Title: Salmo salar LOC106603518 (Clathrin heavy chain)

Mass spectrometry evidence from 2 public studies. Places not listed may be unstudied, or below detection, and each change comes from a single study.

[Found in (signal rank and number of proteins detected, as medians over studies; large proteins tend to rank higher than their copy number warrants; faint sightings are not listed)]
skin mucus | #260 of 860 (1 study)
telencephalon | #2500 of 9700 (1 study)
pituitary gland | #2800 of 9400 (1 study)
optic tectum | #3300 of 9400 (1 study)
medulla oblongata | #3500 of 9100 (1 study)
cerebellum | #3600 of 9300 (1 study)